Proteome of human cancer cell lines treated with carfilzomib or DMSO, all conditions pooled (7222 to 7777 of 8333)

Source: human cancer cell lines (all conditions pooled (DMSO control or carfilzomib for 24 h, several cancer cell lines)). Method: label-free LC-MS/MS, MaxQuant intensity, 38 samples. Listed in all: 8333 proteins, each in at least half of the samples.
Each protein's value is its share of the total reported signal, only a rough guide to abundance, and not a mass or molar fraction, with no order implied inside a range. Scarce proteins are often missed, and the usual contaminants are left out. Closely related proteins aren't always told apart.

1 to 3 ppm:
AADAT (Kynurenine/alpha-aminoadipate aminotransferase, mitochondrial); AAMDC (Mth938 domain-containing protein); ABCA3 (Phospholipid-transporting ATPase ABCA3); ABCB1 (ATP-dependent translocase ABCB1); ABHD13 (Protein ABHD13); ABRAXAS1 (BRCA1-A complex subunit Abraxas 1); ACBD4 (Acyl-CoA-binding domain-containing protein 4); ACTL8 (Actin-like protein 8); ACTR3B/ACTR3C (Actin-related protein 3B); ACVR1 (Activin receptor type-1); ADA2 (Adenosine deaminase 2); ADCK1 (AarF domain-containing protein kinase 1); AFAP1 (Actin filament-associated protein 1); AFG1L (AFG1-like ATPase); AIRIM (AFG2-interacting ribosome maturation factor); AKAP10 (A-kinase anchor protein 10, mitochondrial); AKNA (Microtubule organization protein AKNA); AKR1B10 (Aldo-keto reductase family 1 member B10); ALG14 (UDP-N-acetylglucosamine transferase subunit ALG14); AMIGO2 (Amphoterin-induced protein 2); AMMECR1 (Nuclear protein AMMECR1); ANKLE1 (Ankyrin repeat and LEM domain-containing protein 1).
ANKRD16 (Ankyrin repeat domain-containing protein 16); ANKRD27 (Ankyrin repeat domain-containing protein 27); ANKRD40 (Ankyrin repeat domain-containing protein 40); ANKRD46 (Ankyrin repeat domain-containing protein 46); ANKRD50 (Ankyrin repeat domain-containing protein 50); ANKRD52 (Serine/threonine-protein phosphatase 6 regulatory ankyrin repeat subunit C); ANKRD54 (Ankyrin repeat domain-containing protein 54); AP1AR (AP-1 complex-associated regulatory protein); AP4S1 (AP-4 complex subunit sigma-1); APBB1 (Amyloid beta precursor protein binding family B member 1); ARAP3 (Arf-GAP with Rho-GAP domain, ANK repeat and PH domain-containing protein 3); ARG2 (Arginase-2, mitochondrial); ARHGAP26 (Rho GTPase-activating protein 26); ARV1 (Protein ARV1); ARVCF (Splicing regulator ARVCF); ASAP2 (Arf-GAP with SH3 domain, ANK repeat and PH domain-containing protein 2); ASB3 (Ankyrin repeat and SOCS box protein 3); ASB8 (Ankyrin repeat and SOCS box protein 8); ASXL1 (Polycomb group protein ASXL1); ATAD2B (ATPase family AAA domain-containing protein 2B); ATAD5 (ATPase family AAA domain-containing protein 5); ATF3 (Cyclic AMP-dependent transcription factor ATF-3).
ATF7 (Cyclic AMP-dependent transcription factor ATF-7); ATG4C (Cysteine protease ATG4C); B3GNT2 (N-acetyllactosaminide beta-1,3-N-acetylglucosaminyltransferase 2); B4GALT4 (Beta-1,4-galactosyltransferase 4); B9D2 (B9 domain-containing protein 2); BACH1 (Transcription regulator protein BACH1); BAG4 (BAG family molecular chaperone regulator 4); BANP (Protein BANP); BCHE (Cholinesterase); BCL3 (B-cell lymphoma 3 protein); BCL9 (B-cell CLL/lymphoma 9 protein); BOD1 (Biorientation of chromosomes in cell division protein 1); BRI3 (Membrane protein BRI3); BRPF3 (Bromodomain and PHD finger-containing protein 3); BRWD1 (Bromodomain and WD repeat-containing protein 1); BTBD9 (BTB/POZ domain-containing protein 9); C18orf21 (UPF0711 protein C18orf21); C2CD4C (C2 calcium-dependent domain-containing protein 4C); C5orf24 (UPF0461 protein C5orf24); C9orf40 (Uncharacterized protein C9orf40); CA8 (Carbonic anhydrase-related protein); CAB39L (Calcium-binding protein 39-like).
CADPS (Calcium-dependent secretion activator 1); CAMKK2 (Calcium/calmodulin-dependent protein kinase kinase 2); CARD11 (Caspase recruitment domain-containing protein 11); CARD8 (Caspase recruitment domain-containing protein 8); CAVIN3 (Caveolae-associated protein 3); CCDC120 (Coiled-coil domain-containing protein 120); CCDC61 (Centrosomal protein CCDC61); CCND2 (G1/S-specific cyclin-D2); CCNT2 (Cyclin-T2); CCP110 (Centriolar coiled-coil protein of 110 kDa); CD200 (OX-2 membrane glycoprotein); CD68 (Macrosialin); CD82 (CD82 antigen); CDC25B (M-phase inducer phosphatase 2); CDC42SE2 (CDC42 small effector protein 2); CDC7 (Cell division cycle 7-related protein kinase); CDH2 (Cadherin-2); CDK14 (Cyclin-dependent kinase 14); CDKN2B (Cyclin-dependent kinase 4 inhibitor B); CEBPG (CCAAT/enhancer-binding protein gamma); CENPL (Centromere protein L); CENPN (Centromere protein N).
CENPQ (Centromere protein Q); CEP44 (Centrosomal protein of 44 kDa); CEP63 (Centrosomal protein of 63 kDa); CERCAM (Inactive glycosyltransferase 25 family member 3); CES1 (Liver carboxylesterase 1); CHCHD10 (Coiled-coil-helix-coiled-coil-helix domain-containing protein 10, mitochondrial); CHCHD5 (Coiled-coil-helix-coiled-coil-helix domain-containing protein 5); CHCHD7 (Coiled-coil-helix-coiled-coil-helix domain-containing protein 7); CHFR (E3 ubiquitin-protein ligase CHFR); CHML (Rab proteins geranylgeranyltransferase component A 2); CHSY1 (Chondroitin sulfate synthase 1); CLCN6 (H(+)/Cl(-) exchange transporter 6); CLN8 (Protein CLN8); CNNM2 (Metal transporter CNNM2); CNST (Consortin); COQ10B (Coenzyme Q-binding protein COQ10 homolog B, mitochondrial); COQ4 (Ubiquinone biosynthesis protein COQ4 homolog, mitochondrial); CPM (Carboxypeptidase M); CRADD (Death domain-containing protein CRADD); CRLS1 (Cardiolipin synthase (CMP-forming)); CRTC1 (CREB-regulated transcription coactivator 1); CSNK1E (Casein kinase I isoform epsilon).
CTC1 (CST complex subunit CTC1); CTDSP2 (Carboxy-terminal domain RNA polymerase II polypeptide A small phosphatase 2); CUEDC2 (CUE domain-containing protein 2); CXCR4 (C-X-C chemokine receptor type 4); DALRD3 (DALR anticodon-binding domain-containing protein 3); DCAF4 (DDB1- and CUL4-associated factor 4); DCBLD2 (Discoidin, CUB and LCCL domain-containing protein 2); DCUN1D4 (DCN1-like protein 4); DDX60 (Probable ATP-dependent RNA helicase DDX60); DENND1B (DENN domain-containing protein 1B); DENND2D (DENN domain-containing protein 2D); DENND5B (DENN domain-containing protein 5B); DEPDC5 (GATOR1 complex protein DEPDC5); DGKZ (Diacylglycerol kinase zeta); DLC1 (Rho GTPase-activating protein 7); DNAAF2 (Protein kintoun); DNASE1L1 (Deoxyribonuclease-1-like 1); DNLZ (DNL-type zinc finger protein); DNM3 (Dynamin-3); DNMT3A (DNA (cytosine-5)-methyltransferase 3A); DNMT3B (DNA (cytosine-5)-methyltransferase 3B); DOCK11 (Dedicator of cytokinesis protein 11).
DONSON (Protein downstream neighbor of Son); DPEP3 (Dipeptidase 3); DPP4 (Dipeptidyl peptidase 4); DPY19L3 (Protein C-mannosyl-transferase DPY19L3); DTNBP1 (Dysbindin); DTWD1 (tRNA-uridine aminocarboxypropyltransferase 1); DVL3 (Segment polarity protein dishevelled homolog DVL-3); E2F3 (Transcription factor E2F3); EEF1AKMT2 (EEF1A lysine methyltransferase 2); EFNB1 (Ephrin-B1); ENTPD2 (Ectonucleoside triphosphate diphosphohydrolase 2); EPHB3 (Ephrin type-B receptor 3); EPS8L3 (Epidermal growth factor receptor kinase substrate 8-like protein 3); ERN2 (Serine/threonine-protein kinase/endoribonuclease IRE2); ESCO2 (N-acetyltransferase ESCO2); ETFRF1 (Electron transfer flavoprotein regulatory factor 1); EXOC3L4 (Exocyst complex component 3-like protein 4); EXTL2 (Exostosin-like 2); EXTL3 (Exostosin-like 3); EZH1 (Histone-lysine N-methyltransferase EZH1); FAM193A (Protein FAM193A); FAM3A (Protein FAM3A).
FAM83G (Protein FAM83G); FANCA (Fanconi anemia group A protein); FANCE (Fanconi anemia group E protein); FAR2 (Fatty acyl-CoA reductase 2); FBXL2 (F-box/LRR-repeat protein 2); FCER2 (Low affinity immunoglobulin epsilon Fc receptor); FEZ2 (Fasciculation and elongation protein zeta-2); FIG4 (Polyphosphoinositide phosphatase); FIGNL1 (Fidgetin-like protein 1); FMN1 (Formin-1); FRA10AC1 (Protein FRA10AC1); FRK (Tyrosine-protein kinase FRK); FRMD3 (FERM domain-containing protein 3); FRMD6 (FERM domain-containing protein 6); FUT4 (Alpha-(1,3)-fucosyltransferase 4); GALNT10 (Polypeptide N-acetylgalactosaminyltransferase 10); GAS2L1 (GAS2-like protein 1); GCHFR (GTP cyclohydrolase 1 feedback regulatory protein); GGACT (Gamma-glutamylaminecyclotransferase); GLRX2 (Glutaredoxin-2, mitochondrial); GNA12 (Guanine nucleotide-binding protein subunit alpha-12); GPANK1 (G patch domain and ankyrin repeat-containing protein 1).
GPATCH3 (G patch domain-containing protein 3); GPD1 (Glycerol-3-phosphate dehydrogenase [NAD(+)], cytoplasmic); GPN2 (GPN-loop GTPase 2); GSDMB (Gasdermin-B); GUCY1A1 (Guanylate cyclase soluble subunit alpha-1); HCFC2 (Host cell factor 2); hCG_2039718 (HCG2039718, isoform CRA_g); HDAC8 (Histone deacetylase 8); HERPUD2 (Homocysteine-responsive endoplasmic reticulum-resident ubiquitin-like domain member 2 protein); HOMER2 (Homer protein homolog 2); HOOK2 (Protein Hook homolog 2); HSD3B7 (3 beta-hydroxysteroid dehydrogenase type 7); HSPA12A (Heat shock 70 kDa protein 12A); HYAL2 (Hyaluronidase-2); IFNAR2 (Interferon alpha/beta receptor 2); IFT43 (Intraflagellar transport protein 43 homolog); IFT81 (Intraflagellar transport protein 81 homolog); IL3RA (Interleukin-3 receptor subunit alpha); INPP1 (Inositol polyphosphate 1-phosphatase); INPP5A (Inositol polyphosphate-5-phosphatase A); IRS2 (Insulin receptor substrate 2); ISCA2 (Iron-sulfur cluster assembly 2 homolog, mitochondrial).
JADE2 (E3 ubiquitin-protein ligase Jade-2); JADE3 (Protein Jade-3); JAK3 (Tyrosine-protein kinase JAK3); KANK1 (KN motif and ankyrin repeat domain-containing protein 1); KANSL1 (KAT8 regulatory NSL complex subunit 1); KCNK1 (Potassium channel subfamily K member 1); KCNN1 (Small conductance calcium-activated potassium channel protein 1); KCNN4 (Intermediate conductance calcium-activated potassium channel protein 4); KCTD10 (Potassium channel tetramerization domain containing 10); KCTD2 (BTB/POZ domain-containing protein KCTD2); KHDC4 (KH homology domain-containing protein 4); KIAA0586 (Protein TALPID3); KIF18B (Kinesin-like protein KIF18B); KIRREL1 (Kin of IRRE-like protein 1); KLHL12 (Kelch-like protein 12); KLHL15 (Kelch-like protein 15); KLHL42 (Kelch-like protein 42); KLHL9/KLHL13 (Kelch-like protein 9); L3HYPDH (Trans-3-hydroxy-L-proline dehydratase); LAIR1 (Leukocyte-associated immunoglobulin-like receptor 1); LAMP5 (Lysosome-associated membrane glycoprotein 5); LCN2 (Neutrophil gelatinase-associated lipocalin).
LCOR (Ligand-dependent corepressor); LDB1 (LIM domain-binding protein 1); LDHD (Probable D-lactate dehydrogenase, mitochondrial); LHFPL2 (LHFPL tetraspan subfamily member 2 protein); LIAS (Lipoyl synthase, mitochondrial); LIN37 (Protein lin-37 homolog); LIPH (Lipase member H); LONRF2 (LON peptidase N-terminal domain and RING finger protein 2); LPIN3 (Phosphatidate phosphatase LPIN3); LRP5 (Low-density lipoprotein receptor-related protein 5); LRP6 (Low-density lipoprotein receptor-related protein 6); LRRC15 (Leucine-rich repeat-containing protein 15); LSM11 (U7 snRNA-associated Sm-like protein LSm11); LUC7L2 (Putative RNA-binding protein Luc7-like 2); MACC1 (Metastasis-associated in colon cancer protein 1); MAGEB1 (Melanoma-associated antigen B1); MANBAL (Protein MANBAL); MAOA (Amine oxidase [flavin-containing] A); MAP4K2 (Mitogen-activated protein kinase kinase kinase kinase 2); MB (Myoglobin); MCC (Colorectal mutant cancer protein); MDM2 (E3 ubiquitin-protein ligase Mdm2).
MED21 (Mediator of RNA polymerase II transcription subunit 21); MED9 (Mediator of RNA polymerase II transcription subunit 9); METTL8 (tRNA N(3)-cytidine methyltransferase METTL8, mitochondrial); MEX3C/MEX3B (RNA-binding E3 ubiquitin-protein ligase MEX3C); MFNG (Beta-1,3-N-acetylglucosaminyltransferase manic fringe); MGAT4B (Alpha-1,3-mannosyl-glycoprotein 4-beta-N-acetylglucosaminyltransferase B); Mgu (Uroporphyrinogen-III synthase); MIB2 (E3 ubiquitin-protein ligase MIB2); MID1IP1 (Mid1-interacting protein 1); MIEF2 (Mitochondrial dynamics protein MID49); MIGA2 (Mitoguardin 2); MINDY3 (Ubiquitin carboxyl-terminal hydrolase MINDY-3); MLX (Max-like protein X); MND1 (Meiotic nuclear division protein 1 homolog); MON1A (Vacuolar fusion protein MON1 homolog A); MOSPD3 (Motile sperm domain-containing protein 3); MPPE1 (Metallophosphoesterase 1); MRTFA (Myocardin-related transcription factor A); MSI1 (RNA-binding protein Musashi homolog 1); MT-ND3 (NADH-ubiquinone oxidoreductase chain 3); MTMR10 (Myotubularin-related protein 10); MTNAP1 (Mitochondrial nucleoid-associated protein 1).
MUC5AC (Mucin-5AC); MYH1 (Myosin-1); MYH11 (Myosin-11); MYL9 (Myosin regulatory light polypeptide 9); NDRG2 (Protein NDRG2); NDST2 (Bifunctional heparan sulfate N-deacetylase/N-sulfotransferase 2); NEFL (Neurofilament light polypeptide); NEIL2 (Endonuclease 8-like 2); NFYB (Nuclear transcription factor Y subunit beta); NHS (Actin remodeling regulator NHS); NIPAL3 (NIPA-like protein 3); NKAPD1 (Uncharacterized protein NKAPD1); NKIRAS1 (NF-kappa-B inhibitor-interacting Ras-like protein 1); NKIRAS2 (NF-kappa-B inhibitor-interacting Ras-like protein 2); NMRK1 (Nicotinamide riboside kinase 1); NRCAM (Neuronal cell adhesion molecule); NRP2 (Neuropilin-2); NSUN3 (tRNA (cytosine(34)-C(5))-methyltransferase, mitochondrial); NTAN1 (Protein N-terminal asparagine amidohydrolase); NTSR1 (Neurotensin receptor type 1); NUFIP1 (FMR1-interacting protein NUFIP1); NXF2 (Nuclear RNA export factor 2).
OBSCN (Obscurin); ODC1 (Ornithine decarboxylase); OIP5 (Protein Mis18-beta); OSMR (Oncostatin-M-specific receptor subunit beta); PACC1 (Proton-activated chloride channel); PAPOLB (Poly(A) polymerase beta); PARP16 (Protein mono-ADP-ribosyltransferase PARP16); PCBP4 (Poly(rC)-binding protein 4); PCDHGC3 (Protocadherin gamma-C3); PCGF1 (Polycomb group RING finger protein 1); PCNX1 (Pecanex-like protein 1); PDCD2 (Programmed cell death protein 2); PEDS1 (Plasmanylethanolamine desaturase 1); PEX10 (Peroxisome biogenesis factor 10); PEX7 (Peroxisomal targeting signal 2 receptor); PGAP4 (GPI-N-acetylgalactosamine transferase PGAP4); PGK2 (Phosphoglycerate kinase 2); PHACTR2 (Phosphatase and actin regulator 2); PHAF1 (Phagosome assembly factor 1); PHF1 (PHD finger protein 1); PHLPP1 (PH domain leucine-rich repeat-containing protein phosphatase 1); PIGH (Phosphatidylinositol N-acetylglucosaminyltransferase subunit H).
PIGL (N-acetylglucosaminyl-phosphatidylinositol de-N-acetylase); PIGN (GPI ethanolamine phosphate transferase 1); PIMREG (Protein PIMREG); PITPNC1 (Cytoplasmic phosphatidylinositol transfer protein 1); PKNOX1/PKNOX2 (Homeobox protein PKNOX1); PLAAT3 (Phospholipase A and acyltransferase 3); PLCB4 (1-phosphatidylinositol 4,5-bisphosphate phosphodiesterase beta-4); PLEK2 (Pleckstrin-2); PLEKHA6 (Pleckstrin homology domain-containing family A member 6); PLEKHF1 (Pleckstrin homology domain-containing family F member 1); PLEKHG4 (Puratrophin-1); PLEKHO2 (Pleckstrin homology domain-containing family O member 2); PNMA1 (Paraneoplastic antigen Ma1); PNRC1 (Proline-rich nuclear receptor coactivator 1); PODXL2 (Podocalyxin-like protein 2); PPFIA3 (Liprin-alpha-3); PPM1L (Protein phosphatase 1L); PPP1R16A (Protein phosphatase 1 regulatory subunit 16A); PPP1R37 (Protein phosphatase 1 regulatory subunit 37); PPP2R3C (Serine/threonine-protein phosphatase 2A regulatory subunit B'' subunit gamma); PPP3CB (Serine/threonine-protein phosphatase 2B catalytic subunit beta isoform); PRKAR1B (cAMP-dependent protein kinase type I-beta regulatory subunit).
PRKCB (Protein kinase C beta type); PRKD1 (Serine/threonine-protein kinase D1); PRMT6 (Protein arginine N-methyltransferase 6); PROS1 (Vitamin K-dependent protein S); PRR36 (Proline-rich protein 36); PRRX1/PRRX2 (Paired mesoderm homeobox protein 1); PRXL2C (Peroxiredoxin-like 2C); PSEN2 (Presenilin-2); PTPRG (Receptor-type tyrosine-protein phosphatase gamma); PUS10 (tRNA pseudouridine synthase Pus10); RAB19 (Ras-related protein Rab-19); RAB28 (Ras-related protein Rab-28); RAD54L2 (Helicase ARIP4); RAP1GAP2 (Rap1 GTPase-activating protein 2); RAPGEF2 (Rap guanine nucleotide exchange factor 2); RARRES1 (Retinoic acid receptor responder protein 1); RASAL1 (RasGAP-activating-like protein 1); RASSF2 (Ras association domain-containing protein 2); RASSF8 (Ras association domain-containing protein 8); RAVER2 (Ribonucleoprotein PTB-binding 2); RBKS (Ribokinase); RCBTB2 (RCC1 and BTB domain-containing protein 2).
REXO1 (RNA exonuclease 1 homolog); RGS19 (Regulator of G-protein signaling 19); RGS3 (Regulator of G-protein signaling 3); RHOB (Rho-related GTP-binding protein RhoB); RHOBTB3 (Rho-related BTB domain-containing protein 3); RIC8B (Chaperone Ric-8B); RIPK4 (Receptor-interacting serine/threonine-protein kinase 4); RLF (Zinc finger protein Rlf); RNASEL (2-5A-dependent ribonuclease); RNF111 (E3 ubiquitin-protein ligase Arkadia); ROGDI (Protein rogdi homolog); RPUSD1 (RNA pseudouridylate synthase domain-containing protein 1); RUBCN (Run domain Beclin-1-interacting and cysteine-rich domain-containing protein); RUNX3 (Runt-related transcription factor 3); RXRA/RXRG (Retinoic acid receptor RXR-alpha); SAMD8; SARAF (Store-operated calcium entry-associated regulatory factor); SASS6 (Spindle assembly abnormal protein 6 homolog); SAT2 (Thialysine N-epsilon-acetyltransferase); SCAPER (S phase cyclin A-associated protein in the endoplasmic reticulum); SCNN1A (Epithelial sodium channel subunit alpha); SDHAF1 (Succinate dehydrogenase assembly factor 1, mitochondrial).
SDHAF3 (Succinate dehydrogenase assembly factor 3, mitochondrial); SDR16C5 (Epidermal retinol dehydrogenase 2); SEC14L3 (SEC14-like protein 3); SEMA4A (Semaphorin-4A); SEMA4D (Semaphorin-4D); SENP2 (Sentrin-specific protease 2); SEPHS2 (Selenide, water dikinase 2); SERGEF (Secretion-regulating guanine nucleotide exchange factor); SERPINE2 (Glia-derived nexin); SETD6 (N-lysine methyltransferase SETD6); SETMAR (Histone-lysine N-methyltransferase SETMAR); SH2B3 (SH2B adapter protein 3); SH2D5 (SH2 domain-containing protein 5); SHANK1 (SH3 and multiple ankyrin repeat domains protein 1); SHANK2; SHFL (Shiftless antiviral inhibitor of ribosomal frameshifting protein); SLC10A3 (P3 protein); SLC19A2 (Thiamine transporter 1); SLC20A1 (Sodium-dependent phosphate transporter 1); SLC25A23 (Mitochondrial adenyl nucleotide antiporter SLC25A23); SLC25A28 (Mitoferrin-2); SLC25A42 (Mitochondrial coenzyme A transporter SLC25A42).
SLC38A9 (Neutral amino acid transporter 9); SLC49A4 (Solute carrier family 49 member 4); SLC66A2 (Solute carrier family 66 member 2); SMAD5 (Mothers against decapentaplegic homolog 5); SMARCD3 (SWI/SNF-related matrix-associated actin-dependent regulator of chromatin subfamily D member 3); SMIM12 (Small integral membrane protein 12); SMIM26 (Small integral membrane protein 26); SNCG (Gamma-synuclein); SNX24 (Sorting nexin-24); SNX33 (Sorting nexin-33); SORBS1 (Sorbin and SH3 domain-containing protein 1); SORBS2 (Sorbin and SH3 domain-containing protein 2); SPHK2 (Sphingosine kinase 2); SPPL2B (Signal peptide peptidase-like 2B); SSBP4 (Single-stranded DNA-binding protein 4); SSH1 (Protein phosphatase Slingshot homolog 1); ST3GAL4 (CMP-N-acetylneuraminate-beta-galactosamide-alpha-2,3-sialyltransferase 4); STARD5 (StAR-related lipid transfer protein 5); STEAP4 (Metalloreductase STEAP4); STK25 (Serine/threonine-protein kinase 25); STK33 (Serine/threonine-protein kinase 33); STON2 (Stonin-2).
STRA6 (Receptor for retinol uptake STRA6); STRIP2 (Striatin-interacting protein 2); SUGCT (Succinyl-CoA:glutarate CoA-transferase); SUMF1 (Formylglycine-generating enzyme); SUV39H1 (Histone-lysine N-methyltransferase SUV39H1); SYNGR1 (Synaptogyrin-1); SYP (Synaptophysin); TAB2 (TGF-beta-activated kinase 1 and MAP3K7-binding protein 2); TAF9 (Transcription initiation factor TFIID subunit 9); TBC1D2B (TBC1 domain family member 2B); TBL1X (F-box-like/WD repeat-containing protein TBL1X); TCEANC2 (Transcription elongation factor A N-terminal and central domain-containing protein 2); TEAD3 (Transcriptional enhancer factor TEF-5); TFE3 (Transcription factor E3); TGFBI (Transforming growth factor-beta-induced protein ig-h3); TGIF1 (Homeobox protein TGIF1); TIFA (TRAF-interacting protein with FHA domain-containing protein A); TK2 (Thymidine kinase 2, mitochondrial); TLK1 (Serine/threonine-protein kinase tousled-like 1); TLR2 (Toll-like receptor 2); TMC4 (Voltage-gated chloride channel TMC4); TMC8 (Transmembrane channel-like protein 8).
TMEM120B (Transmembrane protein 120B); TMEM127 (Transmembrane protein 127); TMEM138 (Transmembrane protein 138); TMEM141 (Transmembrane protein 141); TMEM143 (Transmembrane protein 143); TMEM17 (Transmembrane protein 17); TMEM177 (Transmembrane protein 177); TMEM187 (Transmembrane protein 187); TMEM219 (Insulin-like growth factor-binding protein 3 receptor); TMEM51 (Transmembrane protein 51); TMEM54 (Transmembrane protein 54); TNFAIP8L1 (Tumor necrosis factor alpha-induced protein 8-like protein 1); TNFRSF17 (Tumor necrosis factor receptor superfamily member 17); TNIP2 (TNFAIP3-interacting protein 2); TNK2 (Activated CDC42 kinase 1); TPGS1 (Tubulin polyglutamylase complex subunit 1); TRANK1 (TPR and ankyrin repeat-containing protein 1); TRDMT1 (tRNA (cytosine(38)-C(5))-methyltransferase); TRIAP1 (TP53-regulated inhibitor of apoptosis 1); TRMT13 (tRNA:m(4)X modification enzyme TRM13 homolog); TROAP (Tastin); TSC22D1 (TSC22 domain family protein 1).
TSEN15 (tRNA-splicing endonuclease subunit Sen15); TSPAN14 (Tetraspanin-14); TSPAN6 (Tetraspanin-6); TTC22 (Tetratricopeptide repeat protein 22); TTC7A (Tetratricopeptide repeat protein 7A); TTLL7 (Tubulin polyglutamylase TTLL7); TTYH3 (Protein tweety homolog 3); TUFT1 (Tuftelin); UBA7 (Ubiquitin-like modifier-activating enzyme 7); UBE2J2 (Ubiquitin-conjugating enzyme E2 J2); UBN1 (Ubinuclein-1); UBTD1 (Ubiquitin domain-containing protein 1); UCK1 (Uridine-cytidine kinase 1); ULBP2/RAET1G/RAET1L (UL16-binding protein 2); ULK1 (Serine/threonine-protein kinase ULK1); USP1 (Ubiquitin carboxyl-terminal hydrolase 1); USP20 (Ubiquitin carboxyl-terminal hydrolase 20); USP38 (Ubiquitin carboxyl-terminal hydrolase 38); USP46 (Ubiquitin carboxyl-terminal hydrolase 46); USP6NL (USP6 N-terminal-like protein); VHL (von Hippel-Lindau disease tumor suppressor); VSNL1 (Visinin-like protein 1).
VSTM2L (V-set and transmembrane domain-containing protein 2-like protein); WDR47 (WD repeat-containing protein 47); WDR83 (WD repeat domain-containing protein 83); WEE1 (Wee1-like protein kinase); WHAMM (WASP homolog-associated protein with actin, membranes and microtubules); YAF2 (YY1-associated factor 2); YOD1 (Ubiquitin thioesterase OTU1); ZBTB1 (Zinc finger and BTB domain-containing protein 1); ZC3H3 (Zinc finger CCCH domain-containing protein 3); ZCCHC10 (Zinc finger CCHC domain-containing protein 10); ZDHHC14 (Palmitoyltransferase ZDHHC14); ZDHHC20 (Palmitoyltransferase ZDHHC20); ZFAND3 (AN1-type zinc finger protein 3); ZFHX4 (Zinc finger homeobox protein 4); ZFX/ZFY (Zinc finger X-chromosomal protein); ZFYVE19 (Abscission/NoCut checkpoint regulator); ZFYVE9 (Zinc finger FYVE domain-containing protein 9); ZHX2 (Zinc fingers and homeoboxes protein 2); ZHX3 (Zinc fingers and homeoboxes protein 3); ZMIZ2 (Zinc finger MIZ domain-containing protein 2); ZMYM1 (Zinc finger MYM-type protein 1); ZNF324 (Zinc finger protein 324A).
ZNF460 (Zinc finger protein 460); ZNF462 (Zinc finger protein 462); ZNF511 (Zinc finger protein 511); ZNF526 (Zinc finger protein 526); ZNF646 (Zinc finger protein 646); ZNF691 (Zinc finger protein 691); ZNF703 (Zinc finger protein 703); ZNHIT1 (Zinc finger HIT domain-containing protein 1).

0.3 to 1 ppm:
ANK2 (Ankyrin-2); ASNSD1 (Asparagine synthetase domain-containing protein 1); BOK (Bcl-2-related ovarian killer protein); BRD9 (Bromodomain-containing protein 9); CCDC85C (Coiled-coil domain-containing protein 85C); CLK1 (Dual specificity protein kinase CLK1); EPC1 (Enhancer of polycomb homolog 1); GAL3ST2 (Galactose-3-O-sulfotransferase 2); IRAK2 (Interleukin-1 receptor-associated kinase-like 2); ITPKA (Inositol-trisphosphate 3-kinase A); KCNA3/KCNA1 (Potassium voltage-gated channel subfamily A member 3); KDM5B (Lysine-specific demethylase 5B); LYSMD2 (LysM and putative peptidoglycan-binding domain-containing protein 2); MKRN1 (E3 ubiquitin-protein ligase makorin-1); MTCL2 (Microtubule cross-linking factor 2); NEXN (Nexilin); NLRP1 (NACHT, LRR and PYD domains-containing protein 1); NUS1 (Dehydrodolichyl diphosphate synthase complex subunit NUS1); PCDHB13 (Protocadherin beta-13); PMM1 (Phosphomannomutase 1); PPTC7 (Protein phosphatase PTC7 homolog); RALGAPA2 (Ral GTPase-activating protein subunit alpha-2); RNF115 (E3 ubiquitin-protein ligase RNF115); RPL37 (Large ribosomal subunit protein eL37); SFXN5 (Sideroflexin-5); SH3BP5L (SH3 domain-binding protein 5-like); SIRT7 (NAD-dependent protein deacetylase sirtuin-7); SLC35E2B (Solute carrier family 35 member E2B).
SLC6A8 (Sodium- and chloride-dependent creatine transporter 1); TDG (G/T mismatch-specific thymine DNA glycosylase); TLE1 (Transducin-like enhancer protein 1); TRIM3 (Tripartite motif-containing protein 3); TRPM7 (Transient receptor potential cation channel subfamily M member 7); TSPAN4 (Tetraspanin-4); TSPYL5 (Testis-specific Y-encoded-like protein 5); USP40 (Ubiquitin carboxyl-terminal hydrolase 40); WDR25 (WD repeat-containing protein 25); WIPI1 (WD repeat domain phosphoinositide-interacting protein 1); XAGE1A (X antigen family member 1); ZNF524 (Zinc finger protein 524); ZNF581 (Zinc finger protein 581); ZNRF2 (E3 ubiquitin-protein ligase ZNRF2).